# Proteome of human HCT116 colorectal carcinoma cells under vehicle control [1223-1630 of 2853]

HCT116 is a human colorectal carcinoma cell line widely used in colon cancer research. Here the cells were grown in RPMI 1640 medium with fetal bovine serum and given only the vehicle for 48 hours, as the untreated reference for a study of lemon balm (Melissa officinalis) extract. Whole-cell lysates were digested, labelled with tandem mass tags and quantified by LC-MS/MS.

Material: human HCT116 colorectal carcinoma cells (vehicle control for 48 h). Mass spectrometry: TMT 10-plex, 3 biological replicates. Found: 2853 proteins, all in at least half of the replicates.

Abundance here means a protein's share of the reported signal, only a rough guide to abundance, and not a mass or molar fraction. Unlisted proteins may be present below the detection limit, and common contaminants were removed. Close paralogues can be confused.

Ribosome biogenesis protein BRX1 homolog (BRIX1): 0.016%; C-Jun-amino-terminal kinase-interacting protein 4 (SPAG9): 0.016%; Peroxiredoxin-4 (PRDX4): 0.016%; LIM domain and actin-binding protein 1 (LIMA1): 0.016%; Protein FAM3C (FAM3C): 0.016%; Ataxin-10 (ATXN10): 0.016%; Signal recognition particle receptor subunit alpha (SRPRA): 0.016%; Biliverdin reductase A (BLVRA): 0.016%; NACHT, LRR and PYD domains-containing protein 2 (NLRP2): 0.016%; WD repeat-containing protein 26 (WDR26): 0.016%; 45 kDa calcium-binding protein (SDF4): 0.015%; F-box only protein 2 (FBXO2): 0.015%; SRSF protein kinase 1 (SRPK1): 0.015%; Nuclear pore glycoprotein p62 (NUP62): 0.015%; Protein enabled homolog (ENAH): 0.015%; Zinc finger Ran-binding domain-containing protein 2 (ZRANB2): 0.015%; Abl interactor 2 (ABI2): 0.015%; Aminoacyl tRNA synthase complex-interacting multifunctional protein 2 (AIMP2): 0.015%; Protein MAK16 homolog (MAK16): 0.015%; Isochorismatase domain-containing protein 1 (ISOC1): 0.015%; Serine/threonine-protein phosphatase 6 catalytic subunit (PPP6C): 0.015%; Mannosyl-oligosaccharide glucosidase (MOGS): 0.015%; Acyl-coenzyme A thioesterase 9, mitochondrial (ACOT9): 0.015%; DAZ-associated protein 1 (DAZAP1): 0.015%.
Ribosomal RNA processing protein 1 homolog A (RRP1): 0.015%; OCIA domain-containing protein 1 (OCIAD1): 0.015%; CAAX prenyl protease 1 homolog (ZMPSTE24): 0.015%; Replication factor C subunit 4 (RFC4): 0.015%; Serine/arginine-rich splicing factor 2 (SRSF2): 0.015%; Plastin-1 (PLS1): 0.015%; Proteasome subunit alpha type-2 (PSMA2): 0.015%; Structural maintenance of chromosomes protein 3 (SMC3): 0.015%; Rho guanine nucleotide exchange factor 1 (ARHGEF1): 0.015%; Pachytene checkpoint protein 2 homolog (TRIP13): 0.015%; Heat shock 70 kDa protein 4L (HSPA4L): 0.015%; NAD-dependent malic enzyme, mitochondrial (ME2): 0.015%; Lysosome membrane protein 2 (SCARB2): 0.015%; COP9 signalosome complex subunit 7a (COPS7A): 0.015%; Medium-chain specific acyl-CoA dehydrogenase, mitochondrial (ACADM): 0.015%; Large ribosomal subunit protein mL65 (MRPS30): 0.015%; ATP synthase F(0) complex subunit g, mitochondrial (ATP5MG): 0.015%; Transmembrane emp24 domain-containing protein 10 (TMED10): 0.015%; Methionine aminopeptidase 2 (METAP2): 0.015%; DnaJ homolog subfamily A member 2 (DNAJA2): 0.015%; 26S proteasome non-ATPase regulatory subunit 7 (PSMD7): 0.015%; Sorting nexin-9 (SNX9): 0.015%; PDZ and LIM domain protein 1 (PDLIM1): 0.015%; Chromobox protein homolog 5 (CBX5): 0.015%.
Sorting nexin-5 (SNX5): 0.015%; Xaa-Pro dipeptidase (PEPD): 0.015%; Retinoblastoma-associated protein (RB1): 0.015%; Inositol-3-phosphate synthase 1 (ISYNA1): 0.015%; Glutamate-rich WD repeat-containing protein 1 (GRWD1): 0.015%; Cadherin-1 (CDH1): 0.014%; Heme oxygenase 2 (HMOX2): 0.014%; Rho-related GTP-binding protein RhoG (RHOG): 0.014%; Prefoldin subunit 6 (PFDN6): 0.014%; Superkiller complex protein 8 (SKIC8): 0.014%; Serine/arginine-rich splicing factor 11 (SRSF11): 0.014%; Ras-related protein Rab-8A (RAB8A): 0.014%; Actin-related protein 2/3 complex subunit 5 (ARPC5): 0.014%; Jupiter microtubule associated homolog 2 (JPT2): 0.014%; Heterogeneous nuclear ribonucleoprotein A/B (HNRNPAB): 0.014%; Signal recognition particle receptor subunit beta (SRPRB): 0.014%; 60S ribosome subunit biogenesis protein NIP7 homolog (NIP7): 0.014%; ATP-dependent clpX-like chaperone, mitochondrial (CLPX): 0.014%; NAD(P)H-hydrate epimerase (NAXE): 0.014%; Aldehyde dehydrogenase, mitochondrial (ALDH2): 0.014%; C-terminal-binding protein 1 (CTBP1): 0.014%; UMP-CMP kinase (CMPK1): 0.014%; SUMO-activating enzyme subunit 1 (SAE1): 0.014%; RNA-binding protein NOB1 (NOB1): 0.014%.
Integrin alpha-3 (ITGA3): 0.014%; Protein Red (IK): 0.014%; NADP-dependent malic enzyme (ME1): 0.014%; Caveolae-associated protein 1 (CAVIN1): 0.014%; Nucleoporin Nup37 (NUP37): 0.014%; Proteasome subunit beta type-4 (PSMB4): 0.014%; D-aminoacyl-tRNA deacylase 1 (DTD1): 0.014%; Protein transport protein Sec23B (SEC23B): 0.014%; Nck-associated protein 1 (NCKAP1): 0.014%; Cysteine-rich protein 1 (CRIP1): 0.014%; 2,4-dienoyl-CoA reductase [(3E)-enoyl-CoA-producing], mitochondrial (DECR1): 0.014%; Malignant T-cell-amplified sequence 1 (MCTS1): 0.014%; Integrin beta-6 (ITGB6): 0.014%; Proteasome subunit beta type-7 (PSMB7): 0.014%; Hydroxymethylglutaryl-CoA synthase, cytoplasmic (HMGCS1): 0.014%; Coatomer subunit epsilon (COPE): 0.014%; Clathrin interactor 1 (CLINT1): 0.014%; IST1 homolog (IST1): 0.014%; Periodic tryptophan protein 2 homolog (PWP2): 0.014%; Small ribosomal subunit protein uS9m (MRPS9): 0.014%; V-type proton ATPase subunit B, brain isoform (ATP6V1B2): 0.014%; Ribosome biogenesis regulatory protein homolog (RRS1): 0.014%; Small ribosomal subunit protein mS23 (MRPS23): 0.014%; DNA topoisomerase 2-alpha (TOP2A): 0.014%.
Serine/arginine-rich splicing factor 3 (SRSF3): 0.014%; Transducin beta-like protein 2 (TBL2): 0.014%; E3 ubiquitin-protein ligase RING1 (RING1): 0.014%; Transcription factor BTF3 homolog 4 (BTF3L4): 0.014%; RNA polymerase II-associated factor 1 homolog (PAF1): 0.014%; Kinectin (KTN1): 0.014%; MAP kinase-activated protein kinase 3 (MAPKAPK3/MAPKAPK2): 0.014%; Nitric oxide synthase-interacting protein (NOSIP): 0.014%; Transformer-2 protein homolog alpha (TRA2A): 0.014%; Guanine nucleotide-binding protein G(s) subunit alpha isoforms short (GNAS): 0.013%; Small COPII coat GTPase SAR1B (SAR1B): 0.013%; Phosphoribosyl pyrophosphate synthase-associated protein 1 (PRPSAP1): 0.013%; Mitochondrial import receptor subunit TOM34 (TOMM34): 0.013%; Cadherin-3 (CDH3): 0.013%; Glia maturation factor beta (GMFB): 0.013%; V-type proton ATPase subunit E 1 (ATP6V1E1): 0.013%; Mitochondrial dicarboxylate carrier (SLC25A10): 0.013%; Poly(A) RNA polymerase, mitochondrial (MTPAP): 0.013%; THO complex subunit 3 (THOC3): 0.013%; Zyxin (ZYX): 0.013%; Polymerase delta-interacting protein 3 (POLDIP3): 0.013%; Transmembrane 9 superfamily member 3 (TM9SF3): 0.013%; Cell division cycle 5-like protein (CDC5L): 0.013%; Protein transport protein Sec31A (SEC31A): 0.013%.
Protein transport protein Sec61 subunit beta (SEC61B): 0.013%; Signal peptidase complex subunit 3 (SPCS3): 0.013%; Tight junction protein 1 (TJP1): 0.013%; Pre-mRNA 3'-end-processing factor FIP1 (FIP1L1): 0.013%; ATP-dependent DNA helicase Q1 (RECQL): 0.013%; Acetyl-CoA acetyltransferase, cytosolic (ACAT2): 0.013%; Poly(A)-specific ribonuclease PARN (PARN): 0.013%; Isocitrate dehydrogenase [NAD] subunit gamma, mitochondrial (IDH3G): 0.013%; Ethylmalonyl-CoA decarboxylase (ECHDC1): 0.013%; Prostaglandin reductase 1 (PTGR1): 0.013%; Stomatin-like protein 2, mitochondrial (STOML2): 0.013%; Cullin-3 (CUL3): 0.013%; U6 snRNA-associated Sm-like protein LSm2 (LSM2): 0.013%; Eukaryotic initiation factor 4A-II (EIF4A2): 0.013%; Exosome complex component 10 (EXOSC10): 0.013%; UTP--glucose-1-phosphate uridylyltransferase (UGP2): 0.013%; ATP-binding cassette sub-family F member 3 (ABCF3): 0.013%; NADH dehydrogenase [ubiquinone] iron-sulfur protein 3, mitochondrial (NDUFS3): 0.013%; NADH dehydrogenase [ubiquinone] 1 alpha subcomplex subunit 10, mitochondrial (NDUFA10): 0.013%; Nuclear transport factor 2 (NUTF2): 0.013%; Small ribosomal subunit protein uS17m (MRPS17): 0.013%; ATP synthase F(0) complex subunit k, mitochondrial (ATP5MK): 0.013%; Translin-associated protein X (TSNAX): 0.013%; Ras-related protein Ral-A (RALA): 0.013%.
Small ribosomal subunit protein uS10m (MRPS10): 0.013%; Peptidyl-prolyl cis-trans isomerase E (PPIE): 0.013%; Macrophage-capping protein (CAPG): 0.013%; Tripeptidyl-peptidase 2 (TPP2): 0.013%; Structural maintenance of chromosomes flexible hinge domain-containing protein 1 (SMCHD1): 0.013%; Peroxisomal acyl-coenzyme A oxidase 1 (ACOX1): 0.013%; Myosin-14 (MYH14): 0.013%; Polyadenylate-binding protein-interacting protein 1 (PAIP1): 0.013%; Enoyl-CoA hydratase, mitochondrial (ECHS1): 0.013%; V-type proton ATPase subunit d 1 (ATP6V0D1): 0.013%; Tubulin alpha-1C chain (TUBA1C): 0.013%; Polyribonucleotide nucleotidyltransferase 1, mitochondrial (PNPT1): 0.013%; Cytochrome c oxidase subunit 6B1 (COX6B1): 0.013%; PDZ and LIM domain protein 7 (PDLIM7): 0.013%; Translocon-associated protein subunit alpha (SSR1): 0.013%; 2',5'-phosphodiesterase 12 (PDE12): 0.013%; Protein kinase C and casein kinase substrate in neurons protein 2 (PACSIN2): 0.013%; Elongation factor Ts, mitochondrial (TSFM): 0.013%; Putative RNA-binding protein Luc7-like 2 (LUC7L2): 0.013%; Histone deacetylase complex subunit SAP18 (SAP18): 0.013%; WD repeat-containing protein 82 (WDR82): 0.013%; Thioredoxin domain-containing protein 12 (TXNDC12): 0.012%; DNA excision repair protein ERCC-6-like (ERCC6L): 0.012%; Nucleoporin p54 (NUP54): 0.012%.
SH3 domain-containing kinase-binding protein 1 (SH3KBP1): 0.012%; ATP-dependent RNA helicase DDX39A (DDX39A): 0.012%; Importin subunit alpha-7 (KPNA6/KPNA5): 0.012%; Large ribosomal subunit protein mL50 (MRPL50): 0.012%; Microsomal glutathione S-transferase 1 (MGST1): 0.012%; Enoyl-CoA delta isomerase 1, mitochondrial (ECI1): 0.012%; Telomerase RNA component interacting RNase (TRIR): 0.012%; Pre-mRNA-splicing factor SPF27 (BCAS2): 0.012%; EH domain-containing protein 2 (EHD2): 0.012%; 3'-5' exoribonuclease 1 (ERI1): 0.012%; Core-binding factor subunit beta (CBFB): 0.012%; Guanine nucleotide-binding protein subunit alpha-11 (GNA11/GNAQ): 0.012%; Transcription initiation factor IIB (GTF2B): 0.012%; Diphosphomevalonate decarboxylase (MVD): 0.012%; Serine/arginine-rich splicing factor 10 (SRSF10/SRSF12): 0.012%; Arfaptin-1 (ARFIP1): 0.012%; Tyrosine-protein kinase Yes (YES1/SRC/FYN): 0.012%; Cell growth-regulating nucleolar protein (LYAR): 0.012%; Sec1 family domain-containing protein 1 (SCFD1): 0.012%; Small ribosomal subunit protein uS7m (MRPS7): 0.012%; Histone chaperone ASF1A (ASF1A): 0.012%; HLA class I histocompatibility antigen, A alpha chain (HLA-A): 0.012%; Exosome complex component RRP42 (EXOSC7): 0.012%; CD166 antigen (ALCAM): 0.012%.
AP-1 complex subunit sigma-3 (AP1S3): 0.012%; Endophilin-A2 (SH3GL1): 0.012%; Cofilin-2 (CFL2): 0.012%; Mitochondrial import receptor subunit TOM40 homolog (TOMM40): 0.012%; Large ribosomal subunit protein bL19m (MRPL19): 0.012%; Coatomer subunit zeta-1 (COPZ1): 0.012%; Leukocyte elastase inhibitor (SERPINB1): 0.012%; Acireductone dioxygenase (ADI1): 0.012%; U2 small nuclear ribonucleoprotein B'' (SNRPB2): 0.012%; 2',3'-cyclic-nucleotide 3'-phosphodiesterase (CNP): 0.012%; Pumilio homolog 3 (PUM3): 0.012%; RNA polymerase-associated protein CTR9 homolog (CTR9): 0.012%; Tricarboxylate transport protein, mitochondrial (SLC25A1): 0.012%; Transportin-3 (TNPO3): 0.012%; Gem-associated protein 4 (GEMIN4): 0.012%; Tetratricopeptide repeat protein 4 (TTC4): 0.012%; 5'-nucleotidase domain-containing protein 1 (NT5DC1): 0.012%; Protein lin-7 homolog C (LIN7C/LIN7A): 0.012%; Peptidyl-prolyl cis-trans isomerase FKBP5 (FKBP5): 0.012%; Pre-mRNA-splicing factor 38A (PRPF38A): 0.012%; Gamma-enolase (ENO2): 0.012%; Epidermal growth factor receptor substrate 15-like 1 (EPS15L1): 0.011%; SWI/SNF-related matrix-associated actin-dependent regulator of chromatin subfamily A member 4 (SMARCA4): 0.011%; MOB kinase activator 1A (MOB1A/MOB1B): 0.011%.
Golgi-specific brefeldin A-resistance guanine nucleotide exchange factor 1 (GBF1): 0.011%; Nuclear RNA export factor 1 (NXF1): 0.011%; Cytochrome b-c1 complex subunit 9 (UQCR10): 0.011%; NADH dehydrogenase [ubiquinone] 1 beta subcomplex subunit 4 (NDUFB4): 0.011%; Ribosome quality control complex subunit TCF25 (TCF25): 0.011%; Ribosomal oxygenase 2 (RIOX2): 0.011%; Creatine kinase U-type, mitochondrial (CKMT1A): 0.011%; Superoxide dismutase [Mn], mitochondrial (SOD2): 0.011%; Small ribosomal subunit protein uS19 (RPS15): 0.011%; Cytoplasmic dynein 1 light intermediate chain 1 (DYNC1LI1): 0.011%; Double-strand-break repair protein rad21 homolog (RAD21): 0.011%; Cytochrome c oxidase subunit 7C, mitochondrial (COX7C): 0.011%; Serine palmitoyltransferase 1 (SPTLC1): 0.011%; Synaptobrevin homolog YKT6 (YKT6): 0.011%; Tumor susceptibility gene 101 protein (TSG101): 0.011%; H/ACA ribonucleoprotein complex subunit 1 (GAR1): 0.011%; Protein NDRG3 (NDRG3): 0.011%; Sterol-4-alpha-carboxylate 3-dehydrogenase, decarboxylating (NSDHL): 0.011%; Tubulin beta-2A chain (TUBB2A/TUBB2B): 0.011%; ADP-ribosylation factor-like protein 8B (ARL8B): 0.011%; Delta(14)-sterol reductase LBR (LBR): 0.011%; C-terminal-binding protein 2 (CTBP2): 0.011%; Protein NipSnap homolog 1 (NIPSNAP1): 0.011%; 1,4-alpha-glucan-branching enzyme (GBE1): 0.011%.
Translation initiation factor eIF2B subunit alpha (EIF2B1): 0.011%; Ubiquitin-fold modifier 1 (UFM1): 0.011%; COP9 signalosome complex subunit 8 (COPS8): 0.011%; Disintegrin and metalloproteinase domain-containing protein 10 (ADAM10): 0.011%; Conserved oligomeric Golgi complex subunit 3 (COG3): 0.011%; F-box-like/WD repeat-containing protein TBL1XR1 (TBL1XR1): 0.011%; Protein MIX23 (MIX23): 0.011%; ADP-ribosylation factor 5 (ARF5): 0.011%; Cilia- and flagella-associated protein 20 (CFAP20): 0.011%; Histone H1.10 (H1-10): 0.011%; Nucleoredoxin (NXN): 0.011%; Poly(A) polymerase alpha (PAPOLA): 0.011%; Ras-related protein Rab-35 (RAB35): 0.011%; Adenosine kinase (ADK): 0.011%; GMP reductase 2 (GMPR2): 0.011%; 2-oxoglutarate dehydrogenase complex component E1 (OGDH): 0.011%; FAST kinase domain-containing protein 2, mitochondrial (FASTKD2): 0.011%; Zinc finger protein ZPR1 (ZPR1): 0.011%; WD40 repeat-containing protein SMU1 (SMU1): 0.011%; Nucleoplasmin-3 (NPM3): 0.011%; Mitochondrial inner membrane m-AAA protease component AFG3L2 (AFG3L2): 0.011%; Atlastin-3 (ATL3): 0.011%; DDB1- and CUL4-associated factor 13 (DCAF13): 0.011%; Persulfide dioxygenase ETHE1, mitochondrial (ETHE1): 0.011%.
Small ribosomal subunit protein uS14 (RPS29): 0.011%; Envoplakin (EVPL): 0.011%; Peptidyl-prolyl cis-trans isomerase-like 1 (PPIL1): 0.011%; Serine/threonine-protein kinase VRK1 (VRK1): 0.011%; S-adenosylhomocysteine hydrolase-like protein 1 (AHCYL1/AHCYL2): 0.011%; Large ribosomal subunit protein uL11m (MRPL11): 0.011%; ATP-dependent Clp protease proteolytic subunit, mitochondrial (CLPP): 0.011%; Nucleolar complex protein 3 homolog (NOC3L): 0.011%; Complex I assembly factor ACAD9, mitochondrial (ACAD9): 0.011%; U3 small nucleolar RNA-associated protein 18 homolog (UTP18): 0.011%; Gamma-aminobutyric acid receptor-associated protein (GABARAP/GABARAPL1/GABARAPL2): 0.011%; Structural maintenance of chromosomes protein 4 (SMC4): 0.01%; MOB-like protein phocein (MOB4): 0.01%; Large ribosomal subunit protein uL10m (MRPL10): 0.01%; F-box only protein 22 (FBXO22): 0.01%; Prefoldin subunit 4 (PFDN4): 0.01%; Receptor expression-enhancing protein 5 (REEP5): 0.01%; Vacuolar protein-sorting-associated protein 25 (VPS25): 0.01%; Copper transport protein ATOX1 (ATOX1): 0.01%; E3 UFM1-protein ligase 1 (UFL1): 0.01%; ADP-ribosylation factor GTPase-activating protein 2 (ARFGAP2): 0.01%; Heterogeneous nuclear ribonucleoprotein L-like (HNRNPLL): 0.01%; Tubulin gamma-2 chain (TUBG2/TUBG1): 0.01%; Procollagen-lysine,2-oxoglutarate 5-dioxygenase 1 (PLOD1): 0.01%.
U4/U6.U5 tri-snRNP-associated protein 1 (SART1): 0.01%; Guanine nucleotide-binding protein G(i) subunit alpha-3 (GNAI3): 0.01%; 3'(2'),5'-bisphosphate nucleotidase 1 (BPNT1): 0.01%; Polyadenylate-binding protein 2 (PABPN1): 0.01%; RNA-binding protein with serine-rich domain 1 (RNPS1): 0.01%; RNA-binding protein 28 (RBM28): 0.01%; Actin-related protein 2/3 complex subunit 5-like protein (ARPC5L): 0.01%; Nuclear pore complex protein Nup133 (NUP133): 0.01%; GTP:AMP phosphotransferase AK3, mitochondrial (AK3): 0.01%; Integrin alpha-2 (ITGA2): 0.01%; Thyroid receptor-interacting protein 6 (TRIP6): 0.01%; TAR DNA-binding protein 43 (TARDBP): 0.01%; Bystin (BYSL): 0.01%; Ubiquitin-like modifier-activating enzyme 5 (UBA5): 0.01%; Ubiquitin carboxyl-terminal hydrolase 15 (USP15): 0.01%; Large ribosomal subunit protein mL62 (MRPL58): 0.01%; Acyl-protein thioesterase 1 (LYPLA1): 0.01%; Dihydrofolate reductase (DHFR): 0.01%; Large ribosomal subunit protein mL38 (MRPL38): 0.01%; Protein SAAL1 (SAAL1): 0.01%; Endoribonuclease LACTB2 (LACTB2): 0.01%; Charged multivesicular body protein 1a (CHMP1A): 0.01%; Probable ATP-dependent RNA helicase DDX56 (DDX56): 0.01%; Ceramide synthase 2 (CERS2): 0.01%.
Oxysterol-binding protein 1 (OSBP): 0.01%; Epidermal growth factor receptor kinase substrate 8-like protein 2 (EPS8L2): 0.01%; Glutamine amidotransferase-like class 1 domain-containing protein 3, mitochondrial (GATD3): 0.01%; Drebrin-like protein (DBNL): 0.01%; Adapter molecule crk (CRK): 0.01%; GTPase-activating protein and VPS9 domain-containing protein 1 (GAPVD1): 0.01%; Alpha-parvin (PARVA): 0.01%; MARCKS-related protein (MARCKSL1): 0.01%; Casein kinase II subunit alpha' (CSNK2A2): 0.01%; Clathrin light chain B (CLTB): 0.01%; Protein phosphatase 1 regulatory subunit 7 (PPP1R7): 0.01%; Multifunctional methyltransferase subunit TRM112-like protein (TRMT112): 0.01%; Phosphopentomutase (PGM2): 0.01%; Cullin-1 (CUL1): 0.01%; NADH dehydrogenase [ubiquinone] 1 alpha subcomplex subunit 8 (NDUFA8): 0.01%; RNA-binding protein 26 (RBM26): 0.01%; Exosome complex component RRP4 (EXOSC2): 0.0099%; CCAAT/enhancer-binding protein zeta (CEBPZ): 0.0099%; Pseudouridylate synthase 7 homolog (PUS7): 0.0099%; MICOS complex subunit MIC19 (CHCHD3): 0.0099%; Extended synaptotagmin-2 (ESYT2): 0.0099%; Emerin (EMD): 0.0099%; ATP synthase F(0) complex subunit f, mitochondrial (ATP5MF): 0.0099%; DCN1-like protein 1 (DCUN1D1): 0.0099%.
ADP-ribosylation factor-like protein 2 (ARL2): 0.0098%; NADH dehydrogenase [ubiquinone] 1 beta subcomplex subunit 9 (NDUFB9): 0.0098%; Large ribosomal subunit protein mL37 (MRPL37): 0.0098%; Exportin-T (XPOT): 0.0098%; Replication factor C subunit 3 (RFC3): 0.0098%; GDP-L-fucose synthase (GFUS): 0.0098%; Spermatid perinuclear RNA-binding protein (STRBP): 0.0098%; Gamma-glutamyl hydrolase (GGH): 0.0098%; Myristoylated alanine-rich C-kinase substrate (MARCKS): 0.0097%; Glypican-1 (GPC1): 0.0097%; Ribosome production factor 2 homolog (RPF2): 0.0097%; Elongin-C (ELOC): 0.0097%; Adipose-secreted signaling protein (ADISSP): 0.0097%; Serine/threonine-protein phosphatase PP1-beta catalytic subunit (PPP1CB): 0.0097%; KIF-binding protein (KIFBP): 0.0097%; Plakophilin-3 (PKP3): 0.0096%; FAST kinase domain-containing protein 4 (TBRG4): 0.0096%; UV excision repair protein RAD23 homolog A (RAD23A): 0.0096%; YTH domain-containing family protein 3 (YTHDF3): 0.0096%; Ephrin type-A receptor 2 (EPHA2): 0.0096%; Hexokinase-1 (HK1): 0.0096%; Mannose-1-phosphate guanylyltransferase catalytic subunit beta (GMPPB): 0.0096%; Ubiquitin-conjugating enzyme E2 G1 (UBE2G1): 0.0096%; UDP-glucose 4-epimerase (GALE): 0.0095%.
NADH dehydrogenase [ubiquinone] 1 subunit C2 (NDUFC2): 0.0095%; Leucine-rich repeat flightless-interacting protein 1 (LRRFIP1): 0.0095%; DnaJ homolog subfamily C member 3 (DNAJC3): 0.0094%; Cullin-2 (CUL2): 0.0094%; 7-dehydrocholesterol reductase (DHCR7): 0.0094%; cAMP-dependent protein kinase type II-alpha regulatory subunit (PRKAR2A): 0.0094%; Very-long-chain (3R)-3-hydroxyacyl-CoA dehydratase 3 (HACD3): 0.0094%; Copine-1 (CPNE1): 0.0094%; Chromobox protein homolog 1 (CBX1): 0.0094%; Ribosomal protein eL42-like (RPL36AL/RPL36A): 0.0094%; Programmed cell death protein 5 (PDCD5): 0.0094%; DNA fragmentation factor subunit alpha (DFFA): 0.0094%; Negative elongation factor C/D (NELFCD): 0.0094%; Neudesin (NENF): 0.0094%; BOS complex subunit NCLN (NCLN): 0.0093%; Probable ATP-dependent RNA helicase DDX20 (DDX20): 0.0093%; DNA mismatch repair protein Msh2 (MSH2): 0.0093%; Ras-related protein Rap-2b (RAP2B/RAP2C/RAP2A): 0.0093%; AP-1 complex subunit mu-2 (AP1M2): 0.0093%; U6 snRNA-associated Sm-like protein LSm3 (LSM3): 0.0092%; Oxysterol-binding protein-related protein 8 (OSBPL8): 0.0092%; La-related protein 1 (LARP1): 0.0092%; Small acidic protein (SMAP): 0.0092%; Y-box-binding protein 3 (YBX3): 0.0092%.
Cell division cycle and apoptosis regulator protein 1 (CCAR1): 0.0092%; Importin subunit alpha-5 (KPNA1): 0.0092%; Survival of motor neuron-related-splicing factor 30 (SMNDC1): 0.0092%; Ragulator complex protein LAMTOR1 (LAMTOR1): 0.0092%; Serine hydroxymethyltransferase, cytosolic (SHMT1): 0.0092%; Uroporphyrinogen decarboxylase (UROD): 0.0091%; Isocitrate dehydrogenase [NADP], mitochondrial (IDH2): 0.0091%; RNA-binding protein 34 (RBM34): 0.0091%; Nucleolar protein 14 (NOP14): 0.0091%; Guanine nucleotide-binding protein G(I)/G(S)/G(O) subunit gamma-12 (GNG12): 0.0091%; Splicing factor 3A subunit 2 (SF3A2): 0.0091%; Thymidylate synthase (TYMS): 0.0091%; Echinoderm microtubule-associated protein-like 4 (EML4): 0.0091%; MMS19 nucleotide excision repair protein homolog (MMS19): 0.0091%; RNA-binding protein PNO1 (PNO1): 0.0091%; Flavin reductase (NADPH) (BLVRB): 0.009%; Serine/threonine-protein phosphatase 2A activator (PTPA): 0.009%; Profilin-2 (PFN2): 0.009%; Crk-like protein (CRKL): 0.009%; Large ribosomal subunit protein mL53 (MRPL53): 0.0089%; L-aminoadipate-semialdehyde dehydrogenase-phosphopantetheinyl transferase (AASDHPPT): 0.0089%; Pre-mRNA-splicing factor 38B (PRPF38B): 0.0089%; Aladin (AAAS): 0.0089%; Myeloid-derived growth factor (MYDGF): 0.0089%.